== General transcription and DNA repair factor IIH helicase/translocase subunit XPB (hay) in Drosophila melanogaster ==

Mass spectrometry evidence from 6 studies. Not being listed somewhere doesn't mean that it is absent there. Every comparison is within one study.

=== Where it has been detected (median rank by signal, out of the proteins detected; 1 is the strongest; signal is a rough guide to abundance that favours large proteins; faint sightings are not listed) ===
- larva [#2100 of 5000 (1 study)]
- prepupa [#3100 of 6900 (1 study)]

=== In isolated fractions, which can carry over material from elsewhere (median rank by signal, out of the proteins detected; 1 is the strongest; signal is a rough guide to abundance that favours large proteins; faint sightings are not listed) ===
- embryo, nucleus [#770 of 3600 (1 study)]

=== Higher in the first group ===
- Drosophila S2R+ cells | Fl(2)d knockdown vs lacZ control knockdown | 1.8× (n=4)

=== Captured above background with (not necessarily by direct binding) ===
- anti-FLAG pull-downs from Drosophila melanogaster ovaries | H2A.Z-FlagHA pull-down vs control pull-down | quantified only in H2A.Z bait (n=3)
- oligo-dT polyA+ RNA pull-downs from Drosophila S2 cells | formaldehyde crosslinked vs non-crosslinked | quantified only in FA (n=3)
- nuclear extracts of Drosophila S2 cells | hangover-GFP anti-GFP IP vs untagged control anti-GFP IP | quantified only in hangover-GFP IP (n=3)